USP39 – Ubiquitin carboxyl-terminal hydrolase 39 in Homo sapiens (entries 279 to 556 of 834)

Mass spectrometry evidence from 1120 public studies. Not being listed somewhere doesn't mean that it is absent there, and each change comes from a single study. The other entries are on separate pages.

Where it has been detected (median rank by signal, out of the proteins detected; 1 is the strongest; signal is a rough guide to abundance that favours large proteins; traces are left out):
- HFF-1 cells (Homo sapiens with Human betaherpesvirus 5): no. 1500 of 5100 (1 study)
- HPB-ALL cells: no. 1200 of 3200 (1 study)
- iPSC-derived macrophages: no. 1800 of 7200 (2 studies, 1400 to 2200)
- AMO-1 cells: no. 1600 of 5300 (1 study)
- MOLM-13 cells: no. 1500 of 4800 (4 studies, 1200 to 2100)
- H441 cells: no. 1900 of 7600 (3 studies, 1400 to 2500)
- MDA-MB-231 cells: no. 1500 of 4700 (34 studies, middle half 1300 to 1700)
- Calu-3 cells: no. 1900 of 7400 (2 studies, 1700 to 2000)
- HT-29 cells: no. 1800 of 7100 (6 studies, 1200 to 2500)
- HEK293A cells: no. 1400 of 4400 (1 study)
- A-498 cells: no. 1600 of 5300 (2 studies, 1300 to 1800)
- patient-derived glioblastoma cells: no. 1400 of 4100 (1 study)
- KM12SM cells: no. 1800 of 6700 (1 study)
- lymphoblastoid cells: no. 1300 of 3600 (2 studies, 1200 to 1400)
- MCF7-TR cells: no. 1200 of 3100 (1 study)
- H1792 cells: no. 1200 of 2900 (1 study)
- H460 cells: no. 1500 of 4800 (2 studies)
- RPMI-8226 cells: no. 1700 of 6200 (2 studies, 1600 to 1800)
- PEER cells: no. 1300 of 3400 (1 study)
- kidney tubular epithelial cells: no. 2100 of 9200 (1 study)
- A549 cells (Homo sapiens with Severe acute respiratory syndrome coronavirus 2): no. 1400 of 4100 (4 studies, 1300 to 2400)
- monocyte-derived mature dendritic cells (Homo sapiens with Human alphaherpesvirus 2): no. 1400 of 3900 (1 study)
- KARPAS-45 cells: no. 1300 of 3400 (1 study)
- HEL cells: no. 1600 of 5500 (1 study)
- T24 cells: no. 1700 of 5700 (3 studies, 1100 to 1900)
- SUM159PT cells: no. 1600 of 5600 (5 studies, 920 to 2100)
- SW1463 cells: no. 2000 of 8600 (1 study)
- cortical organoids: no. 1500 of 4900 (4 studies, 1000 to 1600)
- placenta barrier model: no. 1900 of 7000 (1 study)
- CHME3 cells: no. 1400 of 3800 (1 study)
- GAMG cells: no. 1900 of 7000 (2 studies, 1800 to 1900)
- KM12C cells: no. 1800 of 6800 (1 study)
- OCI-AML3 cells: no. 1500 of 4300 (3 studies, 1300 to 1500)
- urothelial tumor cells: no. 1400 of 3700 (1 study)
- peripheral blood leukocytes: no. 1400 of 4100 (1 study)
- MOLT-16 cells: no. 1300 of 3400 (1 study)
- MAST109 cells: no. 2100 of 8700 (1 study)
- Burkitt lymphoma tumor: no. 1600 of 4900 (1 study)
- ovarian tumor: no. 1900 of 7300 (3 studies, 1500 to 2000)
- A431 cells: no. 1800 of 6200 (4 studies, 1100 to 2500)
- intestinal epithelial cell monolayers: no. 1700 of 5500 (1 study)
- pancreatic β-like cell spheroids: no. 1100 of 2400 (1 study)
- LNCaP-abl cells: no. 990 of 1900 (1 study)
- T cells: no. 1400 of 3900 (6 studies, 1000 to 1800)
- retinal pigment epithelium: no. 1900 of 7100 (1 study)
- regulatory T cells: no. 1300 of 3100 (1 study)
- 22Rv1 cells: no. 1600 of 5100 (8 studies, middle half 1100 to 1700)
- AC16 cells: no. 1800 of 6500 (2 studies, 1700 to 2000)
- hCMEC/D3 cells: no. 1700 of 5500 (2 studies, 1400 to 2000)
- MKN cells: no. 1100 of 2200 (1 study)
- SK-OV-3 cells: no. 1600 of 4800 (3 studies, 820 to 1700)
- CHLA-266 cells: no. 1200 of 2700 (1 study)
- glioblastoma cells: no. 1900 of 6400 (5 studies, 1700 to 3300)
- 1BR3-hTERT cells: no. 2000 of 7400 (1 study)
- LX-2 cells: no. 2000 of 7300 (2 studies, 1800 to 2200)
- Huh1 cells: no. 1800 of 5900 (2 studies, 1400 to 2200)
- iPSC-derived astrocytes (Homo sapiens with JC polyomavirus): no. 2000 of 7600 (1 study)
- medulloblastoma tumor: no. 2100 of 8300 (1 study)
- craniopharyngioma: no. 1400 of 3600 (1 study)
- Ewing sarcoma xenograft tumors (Homo sapiens with Mus musculus): no. 1700 of 5600 (1 study)
- conventional CD4+ T cells: no. 1300 of 3000 (1 study)
- LOUCY cells: no. 1400 of 3600 (1 study)
- liver endothelial cells: no. 2200 of 8400 (1 study)
- pancreatic tumor: no. 2100 of 8200 (2 studies, 1800 to 2400)
- Huh7 xenograft tumor (Homo sapiens with Mus musculus): no. 1600 of 4400 (1 study)
- cardiac endothelial cells: no. 2200 of 8400 (1 study)
- HFFF-TERT fibroblasts (Homo sapiens with Vaccinia virus): no. 2000 of 6900 (2 studies, 1200 to 2700)
- A549-hACE2 cells (Homo sapiens with Severe acute respiratory syndrome coronavirus 2): no. 1900 of 6700 (1 study)
- triple-negative breast cancer cells: no. 1100 of 2300 (1 study)
- LS1034 cells: no. 2100 of 7900 (1 study)
- HFFF-TERT fibroblasts: no. 2000 of 6900 (2 studies, 1100 to 2800)
- choroid plexus organoids: no. 1900 of 6300 (1 study)
- N/TERT keratinocytes: no. 1600 of 4700 (1 study)
- fibroblasts (Homo sapiens with Murine respirovirus): no. 2000 of 7300 (1 study)
- CD3+ T cells: no. 1300 of 3100 (1 study)
- MDA-MB-468 cells: no. 1800 of 5600 (5 studies, 1100 to 2300)
- Ewing sarcoma cells: no. 2100 of 7300 (1 study)
- NUGC cells: no. 1100 of 2200 (1 study)
- HUVEC-CS cells: no. 1900 of 5900 (1 study)
- Hs 578T cells: no. 1800 of 5600 (2 studies, 1400 to 2300)
- A431/CCKBR cells: no. 1400 of 3500 (1 study)
- A549-hACE2 cells: no. 2000 of 6700 (1 study)
- fibroblasts (Homo sapiens with Human betaherpesvirus 5): no. 2000 of 6900 (1 study)
- Mast97 cells: no. 2300 of 8700 (1 study)
- AGS cells: no. 1800 of 5300 (3 studies, 1600 to 2100)
- U-87 MG cells: no. 1700 of 5200 (4 studies, 1100 to 2200)
- MEG-01 cells: no. 2100 of 7300 (2 studies, 2000 to 2200)
- A375R cells: no. 1800 of 5600 (1 study)
- VL-17A cells: no. 1900 of 6100 (1 study)
- iPSC-derived cortical neurons: no. 1800 of 5500 (2 studies, 980 to 2600)
- colon organoids: no. 1800 of 5400 (2 studies, 1600 to 2000)
- SK-MEL-239 cells: no. 1700 of 4700 (1 study)
- enteroids: no. 1900 of 6300 (1 study)
- ALL-SIL cells: no. 1400 of 3300 (1 study)
- hTERT RPE-1 cells: no. 2200 of 7800 (2 studies, 1600 to 2700)
- GP2d cells: no. 1900 of 6200 (1 study)
- iPSC-derived microglia: no. 2000 of 6700 (2 studies, 1200 to 2900)
- Huh7 cells (Homo sapiens with Severe acute respiratory syndrome coronavirus 2): no. 1900 of 5900 (2 studies, 1600 to 2200)
- mammary xenograft tumor (Homo sapiens with Mus musculus): no. 2200 of 8100 (1 study)
- MDA-MB-435 cells: no. 1100 of 2000 (1 study)
- BT40 cells: no. 1700 of 4600 (1 study)
- breast tumor: no. 1600 of 4400 (6 studies, 850 to 2500)
- osteoblasts: no. 2100 of 7100 (1 study)
- fibroblasts: no. 2100 of 6800 (5 studies, 1200 to 2800)
- blood outgrowth endothelial cells: no. 2300 of 8300 (1 study)
- HaCaT cells: no. 1900 of 5800 (5 studies, 1300 to 2400)
- HCCLM3 cells: no. 1900 of 5800 (1 study)
- proximal tubular epithelial cells: no. 2000 of 6400 (1 study)
- urothelial tumoroids: no. 1600 of 3800 (1 study)
- dermal fibroblasts: no. 1900 of 5700 (8 studies, middle half 1800 to 3000)
- umbilical vein endothelial cells: no. 1900 of 5600 (4 studies, 1100 to 2700)
- BT-20 cells: no. 2000 of 6000 (2 studies, 1700 to 2200)
- THP-1 macrophages: no. 1800 of 4900 (7 studies, 1300 to 2900)
- HCT-15 cells: no. 1900 of 5400 (1 study)
- ChiPS4 cells: no. 1600 of 3900 (1 study)
- epithelial cells: no. 1400 of 2900 (1 study)
- pancreatic neuroendocrine neoplasm: no. 2100 of 7000 (1 study)
- DLD-1 cells: no. 1600 of 3800 (9 studies, middle half 1500 to 1600)
- NCI-H1568 cells: no. 2200 of 7200 (1 study)
- NCI-H929 cells: no. 2400 of 8500 (1 study)
- induced hepatocytes: no. 2000 of 5900 (1 study)
- PEO1 cells: no. 2000 of 6300 (1 study)
- Ishikawa cells: no. 1900 of 5400 (2 studies, 1500 to 2200)
- BeWo b30 cells: no. 1600 of 4000 (1 study)
- HBEC3-KT cells: no. 1800 of 4600 (1 study)
- activated CD4+ T cells: no. 1500 of 3400 (1 study)
- trophoblast stem cells: no. 1900 of 5200 (2 studies, 1700 to 2000)
- astrocytes (Homo sapiens with Human immunodeficiency virus 1 with Severe acute respiratory syndrome coronavirus 2): no. 1900 of 5600 (1 study)
- blood neutrophils: no. 1600 of 4000 (7 studies, 1300 to 2600)
- liver metastasis: no. 2200 of 7000 (1 study)
- endothelial colony forming cells: no. 2400 of 8300 (1 study)
- urothelial cells: no. 2200 of 7500 (1 study)
- iPSC-derived astrocytes: no. 2100 of 6800 (4 studies, 1300 to 2400)
- CuFi-5 cells: no. 1600 of 3700 (1 study)
- mammary epithelial and breast cancer cell lines: no. 1700 of 4300 (1 study)
- HPAF-II cells: no. 1800 of 4900 (1 study)
- HFE cells: no. 1100 of 1700 (1 study)
- BE(2)-C cells: no. 1900 of 5400 (2 studies, 1700 to 2100)
- THP-1 macrophages (Homo sapiens with Vaccinia virus): no. 2200 of 7200 (1 study)
- lung: no. 1900 of 5300 (6 studies, 1500 to 2700)
- urothelial cells (Homo sapiens with BK polyomavirus): no. 2300 of 7500 (1 study)
- RC-K8 cells: no. 2300 of 7800 (1 study)
- glioblastoma stem cells: no. 1400 of 2900 (2 studies, 1100 to 1700)
- BPH1 cells: no. 1000 of 1600 (1 study)
- 451Lu cells: no. 1600 of 4000 (1 study)
- CD8+ T cell clones: no. 1400 of 2800 (1 study)
- NCI-H292 cells: no. 2000 of 6000 (1 study)
- LS174T cells: no. 1800 of 4700 (2 studies, 1600 to 2000)
- Caco-2 cells (Homo sapiens with Severe acute respiratory syndrome coronavirus 2): no. 1900 of 5100 (4 studies, 1300 to 2100)
- fibroblasts (Homo sapiens with human cytomegalovirus): no. 2100 of 6600 (1 study)
- SK-MEL-147 cells: no. 2400 of 8000 (1 study)
- SW48 cells: no. 1500 of 3400 (1 study)
- neutrophils: no. 1900 of 5000 (1 study)
- BT-549 cells: no. 2000 of 5900 (4 studies, 1800 to 2600)
- NBL-S cells: no. 1700 of 3900 (1 study)
- umbilical cord blood: no. 1200 of 2200 (1 study)
- JSQ-3 cells: no. 1500 of 3300 (1 study)
- LGG275 astrocytoma cells: no. 1900 of 5300 (1 study)
- H9 embryonic stem cells: no. 1800 of 4600 (1 study)
- endothelial cells: no. 1800 of 4300 (1 study)
- MCF10A cells: no. 2100 of 6000 (8 studies, middle half 1900 to 2200)
- midbrain organoids: no. 2100 of 6300 (1 study)
- oral squamous cell carcinoma: no. 1800 of 4600 (1 study)
- BT-474 cells: no. 2100 of 5800 (4 studies, 1500 to 2100)
- glioblastoma primary cells: no. 1500 of 3200 (1 study)
- blastocyst: no. 2100 of 5800 (1 study)
- DKFZ-BT40 cells: no. 2000 of 5600 (1 study)
- JJN-3 cells: no. 2500 of 8400 (1 study)
- K029A cells: no. 2200 of 6600 (1 study)
- brain organoids (Homo sapiens with Oropouche virus): no. 2000 of 5200 (1 study)
- HMEC-1 cells: no. 1600 of 3300 (1 study)
- Kasumi-1 cells: no. 1800 of 4500 (3 studies, 1100 to 1800)
- monocytes (Homo sapiens with Zika virus): no. 1500 of 2800 (1 study)
- teratoma: no. 1600 of 3400 (1 study)
- cancer-associated fibroblasts: no. 2200 of 6700 (2 studies, 1800 to 2600)
- NLF cells: no. 1600 of 3600 (1 study)
- frontal lobe: no. 1500 of 3000 (1 study)
- granulosa cells: no. 2000 of 5200 (2 studies, 1500 to 2400)
- kidney organoids: no. 1700 of 3800 (2 studies, 1400 to 2000)
- induced neurons: no. 2100 of 5900 (5 studies, 2000 to 2500)
- SW1710 cells: no. 1400 of 2500 (1 study)
- 143B cells: no. 1900 of 4500 (1 study)
- OE19 cells: no. 1600 of 3200 (1 study)
- Huh-7 Lunet cells: no. 1400 of 2700 (1 study)
- transplanted colon organoids: no. 1900 of 4700 (1 study)
- breast: no. 2300 of 6600 (2 studies, 1400 to 3200)
- Caki-1 cells: no. 1600 of 3400 (1 study)
- astrocytes (Homo sapiens with Severe acute respiratory syndrome coronavirus 2): no. 2100 of 5600 (1 study)
- diffuse intrinsic pontine glioma cells: no. 1400 of 2600 (1 study)
- ECRF24 cells: no. 1600 of 3300 (1 study)
- SK-BR-3 cells: no. 2100 of 5600 (3 studies, 1900 to 2900)
- tonsil: no. 2000 of 5000 (1 study)
- BJ-5ta cells: no. 2300 of 6400 (1 study)
- pericytes: no. 2300 of 6500 (1 study)
- pancreatic duct-like organoids: no. 2000 of 5200 (2 studies, 1800 to 2200)
- EBC-1 cells: no. 2400 of 7100 (1 study)
- Capan-2 cells: no. 2000 of 4900 (1 study)
- induced regulatory T cells: no. 1700 of 3500 (1 study)
- ACHN cells: no. 1700 of 3400 (1 study)
- placental villi (Homo sapiens with Zika virus): no. 1600 of 3200 (1 study)
- SCC61 cells: no. 1600 of 3300 (1 study)
- astrocytes: no. 1800 of 4000 (2 studies, 1600 to 2000)
- C3A cells: no. 1700 of 3400 (1 study)
- myotubes: no. 2000 of 4800 (1 study)
- iPSC-derived retinal pigment epithelium: no. 2500 of 7600 (1 study)
- articular chondrocytes: no. 2500 of 7200 (1 study)
- SW480 and SW620 cells: no. 1800 of 3700 (1 study)
- metastatic pancreatic ductal adenocarcinoma tumor: no. 2400 of 7000 (1 study)
- placental villi: no. 1700 of 3200 (1 study)
- OVCAR-8 cells: no. 2300 of 6300 (2 studies, 2200 to 2400)
- tumor pericytes: no. 2200 of 5600 (1 study)
- lung tumor: no. 2000 of 4700 (5 studies, 1500 to 4800)
- bone marrow plasma cells: no. 2100 of 4900 (2 studies, 1800 to 2400)
- foreskin fibroblasts: no. 2100 of 5100 (2 studies, 1800 to 2400)
- ARPE-19 cells: no. 2400 of 6600 (2 studies, 2200 to 2500)
- BEAS-2B cells: no. 2100 of 5100 (2 studies, 1600 to 2600)
- HFFF-TERT fibroblasts (Homo sapiens with Human betaherpesvirus 5): no. 2500 of 7000 (2 studies, 2200 to 2700)
- brain microvascular endothelial cells: no. 2100 of 4900 (5 studies, 1600 to 2300)
- LN-229 cells: no. 1600 of 2900 (1 study)
- bile duct: no. 2000 of 4600 (1 study)
- lung microvascular endothelial cells: no. 2000 of 4600 (1 study)
- UPMM3 cells: no. 1700 of 3200 (1 study)
- HaCaT cells (Homo sapiens with Human alphaherpesvirus 1): no. 2300 of 5800 (1 study)
- liver sinusoidal endothelial cells: no. 2500 of 6800 (1 study)
- HFFF2 cells (Homo sapiens with Human betaherpesvirus 5): no. 2500 of 6800 (1 study)
- H1688 cells: no. 1400 of 2200 (1 study)
- NCI-H1975 cells: no. 2200 of 5500 (2 studies, 2100 to 2400)
- skin fibroblasts: no. 1900 of 4100 (3 studies, 1900 to 2000)
- T47D cells: no. 2100 of 4800 (7 studies, 1500 to 2600)
- HPNE cells: no. 2100 of 4900 (1 study)
- AC16 cells (Homo sapiens with Severe acute respiratory syndrome coronavirus 2): no. 2000 of 4400 (1 study)
- Tig120 fibroblasts: no. 1800 of 3500 (1 study)
- dermal lymphatic endothelial cells: no. 2100 of 4600 (1 study)
- cultured breast cell line: no. 2500 of 6900 (1 study)
- SK-N-BE(2)-C cells: no. 2100 of 4700 (1 study)
- pericytes (Homo sapiens with Severe acute respiratory syndrome coronavirus 2): no. 2500 of 6500 (1 study)
- bone marrow mesenchymal stromal cells: no. 2100 of 4800 (2 studies, 2000 to 2200)
- SNU-387 cells: no. 2400 of 6300 (2 studies, 2300 to 2600)
- WPMY-1 cells: no. 1700 of 3100 (1 study)
- H1944 cells: no. 1600 of 2700 (1 study)
- monocytes: no. 1700 of 3000 (3 studies, 1500 to 2400)
- iPSC-derived dopaminergic neurons: no. 2900 of 8800 (1 study)
- prostate tumor orthograft (Homo sapiens with Mus musculus): no. 1700 of 3000 (1 study)
- pleura: no. 2300 of 5500 (1 study)
- mesenchymal stem cells: no. 2500 of 6300 (3 studies, 1700 to 3800)
- organotypic epidermis: no. 2500 of 6700 (1 study)
- synovial fibroblasts: no. 2400 of 6000 (1 study)
- pericytes (Homo sapiens with Human immunodeficiency virus 1 with Severe acute respiratory syndrome coronavirus 2): no. 2500 of 6500 (1 study)
- SCC-25 cells: no. 1800 of 3300 (1 study)
- SK-N-SH cells (Homo sapiens with Severe acute respiratory syndrome coronavirus 2): no. 2100 of 4600 (1 study)
- DKFZ-BT66 cells: no. 2400 of 5700 (1 study)
- renal proximal tubular epithelial cells (Homo sapiens with BK polyomavirus): no. 2700 of 7500 (1 study)
- Caki-2 cells: no. 1800 of 3300 (1 study)
- OKF6/TERT1 cells: no. 2100 of 4100 (1 study)
- monocyte-derived macrophages: no. 2400 of 5800 (5 studies, 1900 to 3500)
- UPMM2 cells: no. 1800 of 3000 (1 study)
- OMM2.5 cells: no. 1900 of 3400 (1 study)
- endometrium: no. 2000 of 4000 (1 study)
- MRC-5 cells: no. 2200 of 4700 (2 studies, 1700 to 2800)
- renal proximal tubular epithelial cells: no. 2800 of 7500 (1 study)
- OE33 cells: no. 2200 of 4600 (2 studies)
- placenta: no. 1600 of 2500 (1 study)
- DU145 cells: no. 2600 of 6200 (2 studies, 1800 to 3300)
- SQ20B cells: no. 1900 of 3200 (1 study)
- low-grade serous ovarian carcinoma cell lines: no. 2400 of 5500 (1 study)
- ovarian carcinoma: no. 2200 of 4400 (1 study)
- pheochromocytoma cells: no. 2000 of 3600 (1 study)
- pancreatic islets: no. 2500 of 5800 (2 studies, 2000 to 3100)
- brain: no. 2500 of 5700 (2 studies, 2400 to 2600)
- pancreatic tumor epithelium: no. 1900 of 3200 (1 study)
- skeletal muscle myotubes: no. 1900 of 3300 (1 study)
- intrahepatic cholangiocarcinoma cell lines: no. 1700 of 2700 (1 study)
- nasal epithelium ALI culture (Homo sapiens with Severe acute respiratory syndrome coronavirus 2): no. 2200 of 4300 (1 study)
- colorectal tumor: no. 2400 of 5100 (4 studies, 2000 to 3700)
- skin: no. 2200 of 4200 (4 studies, 1900 to 2700)
- HK-2 cells (Homo sapiens with Severe acute respiratory syndrome coronavirus 2): no. 2200 of 4300 (1 study)
- dental pulp stem cells: no. 2200 of 4400 (1 study)
- MRC-5 cells (Homo sapiens with Simian adenovirus Y25 with Severe acute respiratory syndrome coronavirus 2): no. 2600 of 5900 (1 study)